## ctl-1, Catalase-2, Caenorhabditis elegans

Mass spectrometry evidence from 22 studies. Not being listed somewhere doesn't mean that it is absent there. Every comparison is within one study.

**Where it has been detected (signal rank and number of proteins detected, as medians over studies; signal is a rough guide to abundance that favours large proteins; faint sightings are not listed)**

  young adult [rank 610 of 4900 (3 studies, 500 to 1400)]
  dauer larva [rank 600 of 3100 (1 study)]
  whole body [rank 810 of 5100 (7 studies, 520 to 1100)]
  larva [rank 710 of 3300 (1 study)]
  embryo [rank 560 of 1900 (1 study)]
  whole organism [rank 830 of 3800 (7 studies, 460 to 1900)]
  L4 larva [rank 1100 of 6000 (1 study)]
  gonad [rank 1000 of 2500 (1 study)]
  adult worm [rank 1100 of 2100 (1 study)]
  intestine [rank 1300 of 2100 (1 study)]

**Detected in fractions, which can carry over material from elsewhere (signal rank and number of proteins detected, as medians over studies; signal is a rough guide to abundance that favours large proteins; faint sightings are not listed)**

  whole-animal lysate, soluble fraction [rank 170 of 4000 (1 study)]
  whole animal, insoluble fraction [rank 500 of 3900 (1 study)]
  whole-animal lysate, insoluble fraction [rank 590 of 2700 (1 study)]

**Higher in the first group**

  single whole adult Caenorhabditis elegans worms | adult day 10 vs adult day 1 | 3.1-fold (n=10)
  single whole adult Caenorhabditis elegans worms | adult day 5 vs adult day 1 | 2.6-fold (n=11)
  insoluble fraction of lysate from non-synchronized hsp-17 deletion Caenorhabditis elegans heated at 37 °C | added Sip1 vs no added chaperone | 1.6-fold (n=4)
  whole adult C. elegans worms | day 5 vs day 1 of adulthood, wild type | 1.6-fold (n=4)
  whole adult C. elegans worms | daf-2(e1370) vs wild type, both at day 15 of adulthood | 3-fold (n=4)
  whole adult Caenorhabditis elegans npr-8 mutant worms | Pseudomonas aeruginosa PA14 infection vs E. coli OP50 in npr-8 mutant worms | 2.1-fold (n=5)
  1-day-old adult Caenorhabditis elegans sek-1 mutant worms | cisplatin (300 ug/ml, 6 h) vs untreated, in sek-1 mutants | 1.3-fold (n=4)